gcvH Glycine cleavage system H protein in Acinetobacter baumannii

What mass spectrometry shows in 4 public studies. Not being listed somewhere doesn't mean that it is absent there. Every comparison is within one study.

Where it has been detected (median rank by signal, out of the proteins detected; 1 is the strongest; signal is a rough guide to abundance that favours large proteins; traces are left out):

• cultured cells  no. 960 of 2300 (1 study)

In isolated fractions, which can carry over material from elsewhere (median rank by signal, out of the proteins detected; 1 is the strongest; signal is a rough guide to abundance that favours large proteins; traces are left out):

• cultured cells, culture medium  no. 210 of 820 (1 study)

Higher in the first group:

• surA skp degP triple knockout vs wild type — whole-cell lysates of Acinetobacter baumannii AB5075 grown in LB — quantified only in triple knockout (n=3)

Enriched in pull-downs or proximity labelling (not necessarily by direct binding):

• 1x MIC photoaffinity probe with UV vs the same probe without UV — Acinetobacter baumannii ATCC 17978 cultures, streptavidin pull-downs after photoaffinity labelling — quantified only in 1x probe (n=4)